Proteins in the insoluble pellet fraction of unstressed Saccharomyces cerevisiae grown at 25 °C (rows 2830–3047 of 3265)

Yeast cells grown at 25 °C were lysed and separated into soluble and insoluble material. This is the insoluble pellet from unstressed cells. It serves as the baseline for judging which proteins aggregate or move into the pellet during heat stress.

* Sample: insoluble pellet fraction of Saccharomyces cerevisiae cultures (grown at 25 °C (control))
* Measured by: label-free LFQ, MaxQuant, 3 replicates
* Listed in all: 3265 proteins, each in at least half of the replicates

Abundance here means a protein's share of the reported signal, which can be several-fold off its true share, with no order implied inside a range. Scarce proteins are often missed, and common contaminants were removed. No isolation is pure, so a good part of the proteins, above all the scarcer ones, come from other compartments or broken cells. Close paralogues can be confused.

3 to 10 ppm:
ADD66 (Proteasome assembly chaperone 2): annotated in: cytoplasm; ADH5 (Alcohol dehydrogenase 5): annotated in: cytoplasm; ADK2 (GTP:AMP phosphotransferase, mitochondrial): annotated in: mitochondrion; AEP2 (ATPase expression protein 2, mitochondrial): annotated in: mitochondrion; AGP2 (General amino acid permease AGP2): annotated in: membrane; AGX1 (Alanine--glyoxylate aminotransferase 1); AIM10 (Probable proline--tRNA ligase, mitochondrial): annotated in: mitochondrion; AIM18 (Altered inheritance of mitochondria protein 18, mitochondrial): annotated in: mitochondrion; AIM19 (Altered inheritance of mitochondria protein 19, mitochondrial): annotated in: mitochondrion; AIM23 (Altered inheritance of mitochondria protein 23, mitochondrial): annotated in: mitochondrion; AIM3 (Altered inheritance of mitochondria protein 3): annotated in: membrane raft; ALF1 (Tubulin-specific chaperone B): annotated in: cytoplasm and cytoskeleton; ALK1 (Serine/threonine-protein kinase Haspin homolog ALK1); ALT2 (Inactive alanine aminotransferase): annotated in: cytoplasm and nucleus; APQ12 (Nuclear membrane organization protein APQ12): annotated in: nucleus and endoplasmic reticulum; ATF1 (Alcohol O-acetyltransferase 1): annotated in: lipid droplet and endoplasmic reticulum; ATG21 (Autophagy-related protein 21): annotated in: cytoplasm and vacuole; ATG3 (Autophagy-related protein 3): annotated in: cytoplasm and mitochondrion; ATG40 (Autophagy-related protein 40): annotated in: endoplasmic reticulum and preautophagosomal structure membrane; BCD1 (Box C/D snoRNA protein 1): annotated in: nucleus; BET4 (Geranylgeranyl transferase type-2 subunit alpha); BMT5 (25S rRNA (uridine(2634)-N(3))-methyltransferase): annotated in: nucleus and nucleolus; BMT6 (25S rRNA (uridine(2843)-N(3))-methyltransferase): annotated in: cytoplasm and nucleus; BRN1 (Condensin complex subunit 2): annotated in: nucleus and cytoplasm; CAF130 (Protein CAF130): annotated in: cytoplasm and nucleus; CAF16 (CCR4-associated factor 16): annotated in: cytoplasm and nucleus; CAK1 (Serine/threonine-protein kinase CAK1).
CBF2 (Centromere DNA-binding protein complex CBF3 subunit A): annotated in: nucleus and chromosome; CBP2 (Cytochrome B pre-mRNA-processing protein 2): annotated in: mitochondrion; CDC123 (Translation initiation factor eIF2 assembly protein): annotated in: cytoplasm; CIA1 (Cytosolic iron-sulfur protein assembly protein 1): annotated in: cytoplasm and nucleus; COG1 (Conserved oligomeric Golgi complex subunit 1): annotated in: Golgi; COG2 (Conserved oligomeric Golgi complex subunit 2): annotated in: Golgi; COG7 (Conserved oligomeric Golgi complex subunit 7): annotated in: Golgi; COQ2 (4-hydroxybenzoate polyprenyltransferase, mitochondrial): annotated in: mitochondrion; CTK1 (CTD kinase subunit alpha): annotated in: nucleus and nucleolus; CTP1 (Tricarboxylate transport protein): annotated in: mitochondrion; CUE4 (CUE domain-containing protein CUE4): annotated in: cytoplasm and endoplasmic reticulum; CYC7 (Cytochrome c isoform 2): annotated in: mitochondrion; DAP1 (Damage response protein 1); DCS2 (Inactive diphosphatase DCS2): annotated in: cytoplasm and perinuclear region; DIB1 (Spliceosomal protein DIB1): annotated in: nucleus; DID2 (Vacuolar protein-sorting-associated protein 46): annotated in: endosome membrane and endomembrane system; DOG2/DOG1 (2-deoxyglucose-6-phosphate phosphatase 2); DOT1 (Histone-lysine N-methyltransferase, H3 lysine-79 specific): annotated in: nucleus; EBS1 (Nonsense-mediated mRNA decay factor EBS1): annotated in: nucleus and chromosome; ECM2 (Pre-mRNA-splicing factor SLT11): annotated in: nucleus; ECM22 (Sterol regulatory element-binding protein ECM22): annotated in: cytoplasm and nucleus; ECM31 (3-methyl-2-oxobutanoate hydroxymethyltransferase); ELP4 (Elongator complex protein 4): annotated in: cytoplasm and nucleus; ESBP6 (Uncharacterized transporter ESBP6): annotated in: endoplasmic reticulum; EXO70 (Exocyst complex component EXO70): annotated in: cytoplasmic vesicle and secretory vesicle; FAF1 (Protein FAF1): annotated in: nucleus and nucleolus; FAR1 (Cyclin-dependent kinase inhibitor FAR1).
FCF1 (rRNA-processing protein FCF1): annotated in: nucleus and nucleolus; FHL1 (Pre-rRNA-processing protein FHL1): annotated in: nucleus; FOL1 (Folic acid synthesis protein FOL1): annotated in: mitochondrion; FRK1 (Fatty acyl-CoA synthetase and RNA processing-associated kinase 1): annotated in: cytoplasm; FYV7 (rRNA-processing protein FYV7): annotated in: nucleus and nucleolus; GCR1 (Glycolytic genes transcriptional activator GCR1): annotated in: nucleus; GIC2 (GTPase-interacting component 2): annotated in: bud neck and bud tip; GIM5 (Prefoldin subunit 5); GIP4 (GLC7-interacting protein 4): annotated in: cytoplasm; GIS4 (Protein GIS4): annotated in: cytoplasm; GLD1 (Golgi/endosome-localized DSC protein 1): annotated in: Golgi and endosome membrane; GPI12 (N-acetylglucosaminyl-phosphatidylinositol de-N-acetylase): annotated in: endoplasmic reticulum; GPN2 (GPN-loop GTPase 2): annotated in: cytoplasm; GWT1 (GPI-anchored wall transfer protein 1): annotated in: endoplasmic reticulum; GYP7 (GTPase-activating protein GYP7): annotated in: cytoplasm; GYP8 (GTPase-activating protein GYP8); HAT1 (Histone acetyltransferase type B catalytic subunit): annotated in: cytoplasm and nucleus; HSM3 (DNA mismatch repair protein HSM3): annotated in: cytoplasm; HUL5 (E3 ubiquitin-protein ligase HUL5): annotated in: cytoplasm and cytosol; IMP3 (U3 small nucleolar ribonucleoprotein protein IMP3): annotated in: nucleus and nucleolus; KAR4 (Karyogamy protein KAR4): annotated in: nucleus and cytoplasm; KIN28 (Serine/threonine-protein kinase KIN28): annotated in: nucleus; LSM6 (LSM complex subunit LSM6): annotated in: cytoplasm and nucleus; MAD1 (Spindle assembly checkpoint component MAD1): annotated in: nucleus; MAK10 (N-alpha-acetyltransferase 35, NatC auxiliary subunit): annotated in: cytoplasm; MBA1 (Inner membrane mitoribosome receptor MBA1, mitochondrial): annotated in: mitochondrion; MBP1 (Transcription factor MBP1): annotated in: nucleus.
MCH1 (Probable transporter MCH1): annotated in: vacuole; MCM10 (Minichromosome maintenance protein 10): annotated in: nucleus; MCT1 (Malonyl CoA-acyl carrier protein transacylase, mitochondrial): annotated in: mitochondrion; MDM10 (Mitochondrial distribution and morphology protein 10): annotated in: mitochondrion; MGA2 (Protein MGA2): annotated in: membrane; MIX17 (Mitochondrial intermembrane space cysteine motif-containing protein MIX17): annotated in: mitochondrion; MMM1 (Maintenance of mitochondrial morphology protein 1): annotated in: endoplasmic reticulum; MPE1 (Protein MPE1): annotated in: nucleus; MPP6 (M-phase phosphoprotein 6 homolog): annotated in: nucleus; MPS3 (Spindle pole body assembly component MPS3): annotated in: nucleus and cytoplasm; MPT5 (Suppressor protein MPT5): annotated in: cytoplasm; MRC1 (Mediator of replication checkpoint protein 1): annotated in: nucleus; MRP13 (Small ribosomal subunit protein mS27): annotated in: mitochondrion; MRP20 (Large ribosomal subunit protein uL23m): annotated in: mitochondrion; MRPL16 (Large ribosomal subunit protein uL16m): annotated in: mitochondrion; MRPL51 (Large ribosomal subunit protein mL43): annotated in: mitochondrion; MRPL6 (Large ribosomal subunit protein uL6m): annotated in: mitochondrion; MRPS17 (Small ribosomal subunit protein uS17m): annotated in: mitochondrion; MRS3 (Mitochondrial RNA-splicing protein MRS3): annotated in: mitochondrion; MRX1 (MIOREX complex component 1): annotated in: mitochondrion; MSB1 (Morphogenesis-related protein MSB1); MST1 (Threonine--tRNA ligase, mitochondrial): annotated in: mitochondrion; MTC4 (Maintenance of telomere capping protein 4): annotated in: membrane and cytoplasm; MTM1 (Mitochondrial carrier protein MTM1): annotated in: mitochondrion; MUD2 (Splicing factor MUD2); MUK1 (Protein MUK1): annotated in: cytoplasm; MUM2 (Protein MUM2): annotated in: cytoplasm and nucleus.
NBP35 (Cytosolic Fe-S cluster assembly factor NBP35): annotated in: cytoplasm and nucleus; NGR1 (Negative growth regulatory protein NGR1); NNF2 (Protein NNF2): annotated in: endoplasmic reticulum; NNR2 (ATP-dependent (S)-NAD(P)H-hydrate dehydratase): annotated in: cytoplasm; OCA4 (Protein OCA4); OCA5 (Oxidant-induced cell-cycle arrest protein 5): annotated in: cytoplasm; PAD1 (Flavin prenyltransferase PAD1, mitochondrial): annotated in: mitochondrion; PCL6 (PHO85 cyclin-6): annotated in: cytoplasm and nucleus; PET123 (Small ribosomal subunit protein mS26): annotated in: mitochondrion; PET54 (Protein PET54): annotated in: mitochondrion; PHA2 (Probable prephenate dehydratase): annotated in: cytoplasm; PHO23 (Transcriptional regulatory protein PHO23): annotated in: nucleus; PHO4 (Phosphate system positive regulatory protein PHO4): annotated in: cytoplasm and nucleus; PNT1 (Pentamidine resistance factor, mitochondrial): annotated in: mitochondrion; POP5 (Ribonuclease P/MRP protein subunit POP5): annotated in: cytoplasm and nucleus; POP6 (Ribonucleases P/MRP protein subunit POP6): annotated in: nucleus; POS5 (NADH kinase POS5, mitochondrial): annotated in: mitochondrion; PPM2 (tRNA wybutosine-synthesizing protein 4): annotated in: cytoplasm and mitochondrion; PRP11 (Pre-mRNA-splicing factor PRP11): annotated in: nucleus; PRP2 (Pre-mRNA-splicing factor ATP-dependent RNA helicase-like protein PRP2): annotated in: nucleus; PRP21 (Pre-mRNA-splicing factor PRP21): annotated in: nucleus; PRP31 (Pre-mRNA-processing factor 31): annotated in: nucleus; PTP3 (Tyrosine-protein phosphatase 3): annotated in: cytoplasm; PXL1 (Paxillin-like protein 1); RAD52 (DNA repair and recombination protein RAD52): annotated in: nucleus; RAM2 (Protein farnesyltransferase/geranylgeranyltransferase type-1 subunit alpha): annotated in: cytoplasm; RCM1 (25S rRNA (cytosine(2278)-C(5))-methyltransferase): annotated in: nucleus and nucleolus.
REF2 (RNA end formation protein 2): annotated in: nucleus; RHB1 (GTP-binding protein RHB1): annotated in: cell membrane; RIB3 (3,4-dihydroxy-2-butanone 4-phosphate synthase): annotated in: cytoplasm and nucleus; RIM11 (Serine/threonine-protein kinase RIM11/MSD1); RIM15 (Serine/threonine-protein kinase RIM15): annotated in: cytoplasm and nucleus; RNY1 (Ribonuclease T2-like): annotated in: vacuole and cytoplasm; ROM2 (RHO1 GDP-GTP exchange protein 2); RRP46 (Exosome complex component RRP46): annotated in: cytoplasm and nucleus; RRT14 (Regulator of rDNA transcription protein 14): annotated in: nucleus and nucleolus; RSA1 (Ribosome assembly 1 protein): annotated in: nucleus; RSM22 (Ribosome assembly protein RSM22, mitochondrial): annotated in: mitochondrion; RXT2 (Transcriptional regulatory protein RXT2): annotated in: nucleus; SCW10 (Probable family 17 glucosidase SCW10): annotated in: secreted and cell wall; SEC2 (Rab guanine nucleotide exchange factor SEC2): annotated in: bud neck and bud tip; SET5 (Histone-lysine N-methyltransferase SET5): annotated in: nucleus and chromosome; SKI7 (Superkiller protein 7): annotated in: cytoplasm; SLS1 (Sigma-like sequence protein 1, mitochondrial): annotated in: mitochondrion; SLX9 (Ribosome biogenesis protein SLX9): annotated in: nucleus and nucleolus; SMC2 (Structural maintenance of chromosomes protein 2): annotated in: nucleus and cytoplasm; SMC6 (Structural maintenance of chromosomes protein 6): annotated in: nucleus and chromosome; SMD1 (Small nuclear ribonucleoprotein Sm D1): annotated in: nucleus and cytoplasm; SNU56 (56 kDa U1 small nuclear ribonucleoprotein component): annotated in: nucleus; SNX41 (Sorting nexin-41): annotated in: prevacuolar compartment and endosome; SOL1 (6-phosphogluconolactonase-like protein 1): annotated in: cytoplasm and nucleus; SPC105 (Outer kinetochore KNL1 complex subunit SPC105): annotated in: nucleus and chromosome; SPC25 (Kinetochore protein SPC25): annotated in: nucleus and chromosome; SPC34 (DASH complex subunit SPC34): annotated in: nucleus and cytoplasm.
SPT8 (SAGA complex subunit SPT8): annotated in: nucleus; SRB4 (Mediator of RNA polymerase II transcription subunit 17): annotated in: nucleus; SRB6 (Mediator of RNA polymerase II transcription subunit 22): annotated in: nucleus; SRY1 (L-threo-3-hydroxyaspartate ammonia-lyase); SSA3 (Heat shock protein SSA3): annotated in: cytoplasm; SSN2 (Mediator of RNA polymerase II transcription subunit 13): annotated in: nucleus; SSY5 (SPS-sensor serine protease component SSY5): annotated in: cell membrane; SWD2 (COMPASS component SWD2): annotated in: nucleus and chromosome; SWI4 (Regulatory protein SWI4); SYF1 (Pre-mRNA-splicing factor SYF1): annotated in: nucleus; TAF7 (Transcription initiation factor TFIID subunit 7): annotated in: nucleus; TAH18 (NADPH-dependent diflavin oxidoreductase 1): annotated in: cytoplasm and mitochondrion; TAN1 (tRNA acetyltransferase TAN1): annotated in: cytoplasm and nucleus; TDA9 (Probable transcription factor TDA9): annotated in: nucleus; TES1 (Peroxisomal acyl-coenzyme A thioester hydrolase 1): annotated in: peroxisome; TEX1 (Protein TEX1): annotated in: nucleus; TFC3 (Transcription factor tau 138 kDa subunit): annotated in: nucleus and mitochondrion; THI20 (Hydroxymethylpyrimidine/phosphomethylpyrimidine kinase THI20); TMC1 (AN1-type zinc finger protein TMC1): annotated in: nucleus; TPK1 (cAMP-dependent protein kinase type 1): annotated in: cytoplasm and nucleus; TRE2 (Putative zinc metalloprotease TRE2): annotated in: membrane; TRF5 (Poly(A) RNA polymerase protein 1): annotated in: nucleus and nucleolus; TRM2 (tRNA (uracil(54)-C(5))-methyltransferase); TRR2 (Thioredoxin reductase 2, mitochondrial): annotated in: mitochondrion; TRS85 (Trafficking protein particle complex III-specific subunit 85): annotated in: preautophagosomal structure; TSR3 (18S rRNA aminocarboxypropyltransferase): annotated in: cytoplasm and nucleus; TUM1 (Thiosulfate sulfurtransferase TUM1): annotated in: mitochondrion and cytoplasm.
TY1B-DR3 (Transposon Ty1-DR3 Gag-Pol polyprotein): annotated in: cytoplasm and nucleus; TY1B-H (Transposon Ty1-H Gag-Pol polyprotein): annotated in: cytoplasm and nucleus; UBA4 (Adenylyltransferase and sulfurtransferase UBA4): annotated in: cytoplasm and cytosol; UBP16 (Ubiquitin carboxyl-terminal hydrolase 16); UGA1 (4-aminobutyrate aminotransferase): annotated in: cytoplasm; VIR1 (Protein virilizer): annotated in: cytoplasm and nucleus; VPS3 (Vacuolar protein sorting-associated protein 3): annotated in: cytoplasm; YAT2 (Carnitine O-acetyltransferase YAT2): annotated in: cytoplasm; YBL081W (Uncharacterized protein YBL081W); YCG1 (Condensin complex subunit 3): annotated in: nucleus and cytoplasm; YDR222W (SVF1-like protein YDR222W): annotated in: cytoplasm; YDR248C (Probable gluconokinase): annotated in: cytoplasm; YGK1 (5'-deoxynucleotidase YGK1); YHL017W (Uncharacterized membrane protein YHL071W): annotated in: Golgi; YJL133C-A (Uncharacterized protein YJL133C-A): annotated in: mitochondrion; YKL023W (Uncharacterized protein YKL023W): annotated in: cytoplasm; YLR001C (FAS1 domain-containing protein YLR001C): annotated in: vacuole; YML018C (Uncharacterized vacuolar membrane protein YML018C): annotated in: vacuole; YML119W (Uncharacterized protein YML119W); YNR040W (Uncharacterized protein YNR040W); YOR097C (Uncharacterized protein YOR097C): annotated in: membrane; YOR111W (dTTP/UTP pyrophosphatase): annotated in: cytoplasm; YOS1 (Protein transport protein YOS1): annotated in: endoplasmic reticulum and Golgi; YPC1 (Alkaline ceramidase YPC1): annotated in: endoplasmic reticulum; YPR022C (Zinc finger protein YPR022C): annotated in: cytoplasm and nucleus; YPR127W (Putative pyridoxal reductase): annotated in: cytoplasm and nucleus; YRB30 (Ran-specific GTPase-activating protein 30): annotated in: cytoplasm and nucleus.
YTA6 (Probable 26S proteasome subunit YTA6); ZDS1 (Protein ZDS1): annotated in: cytoplasm.